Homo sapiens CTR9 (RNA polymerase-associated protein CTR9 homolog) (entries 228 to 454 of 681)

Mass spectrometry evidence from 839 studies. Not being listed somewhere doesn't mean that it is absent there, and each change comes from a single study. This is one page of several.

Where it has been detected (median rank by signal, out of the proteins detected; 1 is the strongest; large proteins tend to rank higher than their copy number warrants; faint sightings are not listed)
- MCF10A cells [no. 2200 of 7200 (5 studies, 1700 to 3100)]
- hTERT RPE-1 cells [no. 2200 of 7100 (3 studies, 1500 to 4500)]
- H9 embryonic stem cells [no. 1800 of 4600 (1 study)]
- OE33 cells [no. 1800 of 4600 (2 studies, 1700 to 1900)]
- HEK293 cells [no. 2100 of 6400 (41 studies, middle half 1500 to 2400)]
- SK-N-BE(2) cells [no. 2100 of 6600 (2 studies, 1600 to 2700)]
- T-REx-293 cells [no. 2200 of 7100 (2 studies, 1500 to 2900)]
- KM12C cells [no. 2200 of 6800 (1 study)]
- HPNE cells [no. 1900 of 4900 (1 study)]
- A549-ACE2 cells [no. 2000 of 5700 (3 studies, 740 to 2700)]
- ALL-SIL cells [no. 1500 of 3300 (1 study)]
- SaOS-2 cells [no. 2000 of 5400 (2 studies, 1800 to 2100)]
- naive T cells [no. 2000 of 5400 (1 study)]
- midbrain organoids [no. 2100 of 6300 (1 study)]
- SW1990 cells [no. 2200 of 7000 (1 study)]
- Panc-1 cells [no. 2200 of 6600 (5 studies, 1400 to 2900)]
- PEER cells [no. 1600 of 3400 (1 study)]
- fibroblasts (Homo sapiens with Murine respirovirus) [no. 2300 of 7300 (1 study)]
- A549 cells [no. 2200 of 6700 (22 studies, middle half 1500 to 2900)]
- MM.1S cells [no. 2100 of 5900 (7 studies, 1200 to 2800)]
- HSB-2 cells [no. 1600 of 3300 (1 study)]
- SD-1 cells [no. 2000 of 5700 (1 study)]
- ME-1 cells [no. 2100 of 5800 (1 study)]
- A549-ACE2 cells (Homo sapiens with Severe acute respiratory syndrome coronavirus 2) [no. 2100 of 5700 (3 studies, 930 to 2700)]
- PSN1 cells [no. 2600 of 8900 (1 study)]
- pancreatic cancer cells [no. 2200 of 6300 (3 studies, 1700 to 2300)]
- epithelial cells [no. 1500 of 2900 (1 study)]
- NB4 cells [no. 1900 of 4900 (2 studies)]
- HPAF-II cells [no. 1900 of 4900 (1 study)]
- peripheral blood AML blasts [no. 2000 of 5500 (1 study)]
- LS174T cells [no. 1900 of 4700 (2 studies, 1600 to 2200)]
- double-positive cells [no. 2100 of 5800 (1 study)]
- fibroblasts (Homo sapiens with human cytomegalovirus) [no. 2200 of 6600 (1 study)]
- PL-21 cells [no. 2100 of 5700 (1 study)]
- HT-29 cells [no. 2400 of 7500 (5 studies, 850 to 3100)]
- K562 cells [no. 2200 of 6000 (22 studies, middle half 1400 to 2400)]
- KM12SM cells [no. 2300 of 6700 (1 study)]
- SW620 cells [no. 2300 of 6700 (4 studies, 1300 to 2400)]
- LS1034 cells [no. 2500 of 7900 (1 study)]
- Flp-In 293 cells [no. 2400 of 7700 (1 study)]
- iPSC-derived endothelial cells [no. 2300 of 6700 (1 study)]
- C-28/I2 cells [no. 1700 of 3800 (1 study)]
- GAMG cells [no. 2300 of 7000 (2 studies, 2000 to 2600)]
- Ewing sarcoma cells [no. 2400 of 7300 (1 study)]
- BJ-5ta cells [no. 2300 of 6400 (1 study)]
- HEL cells [no. 2100 of 5500 (1 study)]
- astrocytes (Homo sapiens with Severe acute respiratory syndrome coronavirus 2) [no. 2100 of 5600 (1 study)]
- OCI cells [no. 1500 of 2900 (1 study)]
- MOLM-13 cells [no. 2200 of 5800 (3 studies, 1800 to 2300)]
- BT-474 cells [no. 2200 of 5800 (4 studies, 1200 to 2800)]
- Capan-2 cells [no. 2000 of 4900 (1 study)]
- glioblastoma cells [no. 2300 of 6400 (5 studies, 1400 to 4800)]
- H441 cells [no. 2500 of 7600 (3 studies, 2100 to 2600)]
- RD cells [no. 2500 of 7700 (2 studies, 2100 to 2900)]
- neurons [no. 2200 of 5800 (1 study)]
- MRC-5 cells [no. 2000 of 4700 (2 studies, 1900 to 2000)]
- iPS cells [no. 1800 of 3800 (4 studies, 1600 to 2100)]
- RPMI-8226 cells [no. 2200 of 6200 (2 studies, 1400 to 3100)]
- HepG2 cells [no. 2300 of 6400 (18 studies, middle half 1800 to 2800)]
- MelJuSo cells [no. 2300 of 6700 (1 study)]
- intermediate monocytes [no. 1800 of 4100 (1 study)]
- P12-ICHIKAWA cells [no. 1700 of 3300 (1 study)]
- glioma stem cells [no. 2700 of 8500 (2 studies, 2000 to 3400)]
- iPSC-derived myoblasts [no. 2200 of 5700 (1 study)]
- NB1 cells [no. 2700 of 8300 (2 studies, 1800 to 3500)]
- iPSC-derived cardioids [no. 2000 of 4600 (1 study)]
- valve interstitial cells [no. 2500 of 7600 (1 study)]
- MEG-01 cells [no. 2500 of 7300 (2 studies)]
- Burkitt lymphoma tumor [no. 2000 of 4900 (1 study)]
- KCNR cells [no. 2700 of 8700 (1 study)]
- EA.hy926 cells [no. 2600 of 7900 (2 studies, 1900 to 3300)]
- Ramos cells [no. 2200 of 5500 (4 studies, 1800 to 3300)]
- MNT-1 cells [no. 2200 of 5800 (2 studies, 2000 to 2500)]
- HEK293T cells (Homo sapiens with Severe acute respiratory syndrome coronavirus 2) [no. 2100 of 5200 (1 study)]
- MD55A3 cells [no. 2600 of 7700 (1 study)]
- RPE1 cells [no. 2100 of 5100 (2 studies, 1800 to 2500)]
- H4 cells [no. 2100 of 5100 (1 study)]
- NCI-H23 cells [no. 2200 of 5400 (2 studies, 1600 to 2800)]
- neuroblastoma cells [no. 1800 of 3800 (1 study)]
- Merkel cell carcinoma xenograft tumor (Homo sapiens with Mus musculus) [no. 3100 of 11000 (1 study)]
- HPB-ALL cells [no. 1700 of 3200 (1 study)]
- cancer-associated fibroblasts [no. 2500 of 6700 (2 studies, 2100 to 2800)]
- synovial membrane [no. 2500 of 7000 (1 study)]
- induced hepatocytes [no. 2300 of 5900 (1 study)]
- vertebra bone marrow [no. 2200 of 5400 (1 study)]
- BxPC-3 cells [no. 1800 of 3400 (2 studies)]
- foreskin fibroblasts [no. 2600 of 7200 (1 study)]
- telencephalic organoids [no. 2300 of 5900 (1 study)]
- U2OS cells [no. 2500 of 6700 (11 studies, middle half 1700 to 2900)]
- Huh1 cells [no. 2300 of 5900 (2 studies, 1300 to 3400)]
- HSC-6 cells [no. 1700 of 3200 (1 study)]
- THP-1 cells [no. 2300 of 5500 (14 studies, middle half 1600 to 2500)]
- CD34+ bone marrow cells [no. 2000 of 4100 (1 study)]
- BE(2)-C cells [no. 2700 of 7400 (1 study)]
- SUP-T1 cells [no. 1700 of 3100 (1 study)]
- Caco-2 cells (Homo sapiens with Severe acute respiratory syndrome coronavirus 2) [no. 2200 of 5100 (4 studies, 960 to 2900)]
- cerebral organoids [no. 2500 of 6500 (6 studies, 1200 to 4500)]
- thymus [no. 1700 of 3100 (1 study)]
- pheochromocytoma cells [no. 1900 of 3600 (1 study)]
- lung [no. 2900 of 8800 (3 studies, 2500 to 3500)]
- differentiated neural progenitor cells [no. 2400 of 5900 (1 study)]
- DU145 cells [no. 2500 of 6200 (2 studies, 2400 to 2500)]
- HUVEC-CS cells [no. 2400 of 5900 (1 study)]
- esophagus [no. 2400 of 5900 (2 studies, 2200 to 2700)]
- CD4+CCR6+ T cells [no. 2200 of 5000 (1 study)]
- iPSC-derived cardiomyocytes [no. 2500 of 6400 (4 studies, 1400 to 4300)]
- OVCAR-8 cells [no. 2500 of 6300 (2 studies, 1500 to 3500)]
- KURAMOCHI cells [no. 2300 of 5100 (1 study)]
- pelvis [no. 2300 of 5400 (1 study)]
- SK-HEP-1 cells [no. 1900 of 3600 (1 study)]
- IMR-90 cells [no. 2800 of 7500 (1 study)]
- SK-MEL-239 cells [no. 2200 of 4700 (1 study)]
- OMM2.3 cells [no. 1800 of 3300 (1 study)]
- iPSC-derived microglia [no. 2600 of 6700 (2 studies, 2400 to 2900)]
- cardiac organoids [no. 2600 of 6600 (1 study)]
- RH36 cells [no. 2100 of 4300 (1 study)]
- retinal pigment epithelium [no. 2700 of 7100 (1 study)]
- MV4-11 cells [no. 2600 of 6300 (6 studies, 1400 to 3200)]
- pericytes [no. 2600 of 6500 (1 study)]
- colon organoids [no. 2400 of 5400 (2 studies, 2200 to 2600)]
- AC16 cells [no. 2600 of 6500 (2 studies, 2400 to 2800)]
- GSC456 glioblastoma stem cells [no. 2700 of 7000 (1 study)]
- bladder cancer cell lines [no. 2300 of 4900 (1 study)]
- DKFZ-BT66 cells [no. 2500 of 5700 (1 study)]
- hepatic progenitor cells [no. 1900 of 3400 (1 study)]
- AMO-1 cells [no. 2100 of 3900 (2 studies, 1700 to 2500)]
- U-87 MG cells [no. 3000 of 7900 (2 studies, 2900 to 3000)]
- Patu-T cells [no. 1800 of 2800 (1 study)]
- SiHa cells (Homo sapiens with Human papillomavirus type 16) [no. 2100 of 3900 (1 study)]
- iPSC-derived cardiomyocyte differentiation culture [no. 2200 of 4400 (1 study)]
- neural stem cell spheroids [no. 1700 of 2600 (1 study)]
- DLD-1 cells [no. 2700 of 6600 (5 studies, 1400 to 4300)]
- brain organoids (Homo sapiens with Oropouche virus) [no. 2400 of 5200 (1 study)]
- SK-N-SH cells (Homo sapiens with Severe acute respiratory syndrome coronavirus 2) [no. 2300 of 4600 (1 study)]
- NCI-H2030 cells [no. 2500 of 5600 (2 studies, 2500 to 2600)]
- QBI-293 cells [no. 2800 of 7000 (1 study)]
- HEK293 Flp-In cells [no. 3100 of 8400 (1 study)]
- choroid plexus organoids [no. 2700 of 6300 (1 study)]
- LUHMES cells [no. 2300 of 4700 (2 studies, 2100 to 2500)]
- colorectal cancer organoids [no. 2700 of 6300 (2 studies, 2100 to 3300)]
- OKF6/TERT1 cells [no. 2200 of 4100 (1 study)]
- A431/CCKBR cells [no. 2000 of 3500 (1 study)]
- activated CD4+ T cells [no. 2000 of 3400 (1 study)]
- imBMEP-A cells [no. 2000 of 3500 (1 study)]
- SeAx cells [no. 2000 of 3500 (1 study)]
- brain microvascular endothelial cells [no. 2400 of 4900 (5 studies, 1600 to 2700)]
- DKFZ-BT40 cells [no. 2600 of 5600 (1 study)]
- colon cancer cells [no. 2700 of 6100 (1 study)]
- THP-1 cells (Homo sapiens with Semliki Forest virus) [no. 2400 of 4900 (1 study)]
- KMS-34 cells [no. 2300 of 4700 (1 study)]
- PNT1A cells [no. 2500 of 5300 (1 study)]
- ChiPS4 cells [no. 2100 of 3900 (1 study)]
- H1975 cells [no. 1900 of 3000 (1 study)]
- A549-ACE2 cells (Homo sapiens with Severe acute respiratory syndrome-related coronavirus) [no. 2600 of 5700 (1 study)]
- iPSC-derived neurons [no. 2800 of 6800 (6 studies, 1900 to 4200)]
- N/TERT keratinocytes [no. 2400 of 4700 (1 study)]
- trophoblast stem cells [no. 2500 of 5200 (2 studies, 1700 to 3400)]
- SKOV3-IP1 cells [no. 2800 of 6300 (1 study)]
- K029A cells [no. 2900 of 6600 (1 study)]
- AML blasts [no. 2700 of 5800 (2 studies, 1900 to 3500)]
- ventricular zone [no. 1800 of 2600 (1 study)]
- EGI-1 cells [no. 2700 of 5800 (1 study)]
- AC16 cells (Homo sapiens with Severe acute respiratory syndrome coronavirus 2) [no. 2300 of 4400 (1 study)]
- kidney tubulointerstitium [no. 2900 of 6800 (1 study)]
- UPMD2 cells [no. 2000 of 3200 (1 study)]
- H1792 cells [no. 1900 of 2900 (1 study)]
- SW1463 cells [no. 3300 of 8600 (1 study)]
- keratinocytes [no. 2400 of 4600 (2 studies, 2300 to 2500)]
- HUVEC [no. 3100 of 7500 (4 studies, 2500 to 3800)]
- THP-1 macrophages [no. 2700 of 5500 (5 studies, 1300 to 3000)]
- AML cells [no. 2700 of 5800 (4 studies, 770 to 3200)]
- leukemic stem/progenitor cells [no. 3200 of 7800 (1 study)]
- pericytes (Homo sapiens with Human immunodeficiency virus 1 with Severe acute respiratory syndrome coronavirus 2) [no. 2900 of 6500 (1 study)]
- pericytes (Homo sapiens with Severe acute respiratory syndrome coronavirus 2) [no. 3000 of 6500 (1 study)]
- HFF-1 cells [no. 3100 of 7200 (2 studies)]
- T cells [no. 2400 of 4400 (5 studies, 1700 to 3300)]
- low-density neutrophils [no. 2100 of 3200 (1 study)]
- IMR-32 cells [no. 2100 of 3200 (1 study)]
- Purkinje cells [no. 2200 of 3400 (1 study)]
- lentoid bodies [no. 3500 of 8700 (1 study)]
- induced regulatory T cells [no. 2200 of 3500 (1 study)]
- CD4+ CAR-T cells [no. 2700 of 5100 (1 study)]
- brainstem organoids [no. 2000 of 3000 (1 study)]
- SK-OV-3 cells [no. 2600 of 4900 (2 studies, 2500 to 2700)]
- urothelial tumoroids [no. 2300 of 3800 (1 study)]
- 3D bone model [no. 2200 of 3300 (1 study)]
- NCI-H660 cells [no. 3700 of 9500 (1 study)]
- AGS cells [no. 2800 of 5300 (3 studies, 2400 to 3000)]
- glioblastoma stem cells [no. 2200 of 3400 (1 study)]
- CaOV3 cells [no. 2700 of 5000 (1 study)]
- A375R cells [no. 2900 of 5600 (1 study)]
- cholangiocytes [no. 3300 of 7500 (1 study)]
- SK-N-BE(2)-C cells [no. 2600 of 4700 (1 study)]
- skull [no. 2500 of 4200 (2 studies, 1900 to 3100)]
- SW48 cells [no. 2200 of 3400 (1 study)]
- EBC-1 cells [no. 3200 of 7100 (1 study)]
- urothelial tumor cells [no. 2300 of 3700 (1 study)]
- QH cells [no. 2300 of 3500 (1 study)]
- liver sinusoidal endothelial cells [no. 3200 of 6800 (1 study)]
- mammary epithelial and breast cancer cell lines [no. 2500 of 4300 (1 study)]
- pancreatic tumor [no. 3500 of 8200 (2 studies, 3300 to 3800)]
- regulatory T cells [no. 2200 of 3100 (1 study)]
- low-grade serous ovarian carcinoma cell lines [no. 2900 of 5500 (1 study)]
- organotypic epidermis [no. 3200 of 6700 (1 study)]
- liver spheroids [no. 3000 of 5900 (1 study)]
- granulosa cells [no. 2800 of 5200 (2 studies, 2700 to 3000)]
- CuFi-5 cells [no. 2400 of 3700 (1 study)]
- C3A cells [no. 2300 of 3400 (1 study)]
- brain endothelial cells [no. 3600 of 8500 (1 study)]
- LX-2 cells [no. 3400 of 7300 (2 studies, 3000 to 3800)]
- Expi293F cells [no. 2300 of 3400 (1 study)]
- RCC4 cells [no. 3100 of 6300 (1 study)]
- iPSC-derived podocytes [no. 2300 of 3400 (1 study)]
- lung adenocarcinoma cells [no. 3300 of 7100 (2 studies, 820 to 5900)]
- iPSC-derived astrocytes [no. 3300 of 6800 (4 studies, 2600 to 3500)]
- skin fibroblasts [no. 3000 of 5700 (3 studies, 2300 to 6300)]
- HK-2 cells (Homo sapiens with Severe acute respiratory syndrome coronavirus 2) [no. 2600 of 4300 (1 study)]
- BT40 cells [no. 2700 of 4600 (1 study)]
- blastocyst [no. 3100 of 5800 (1 study)]
- mobilized peripheral blood CD34+ cells [no. 3700 of 8300 (1 study)]
- HBEC3-KT cells [no. 2700 of 4600 (1 study)]
- U251 cells [no. 3300 of 6600 (2 studies)]
- adrenal gland [no. 3400 of 6900 (2 studies, 3200 to 3500)]
- pancreas [no. 3000 of 5400 (2 studies, 2900 to 3100)]
- naive pluripotent stem cells [no. 2700 of 4300 (1 study)]
- HMy2.C1R cells [no. 3600 of 7700 (1 study)]
- stem cell-derived cardiomyocyte aggregates [no. 2600 of 4000 (1 study)]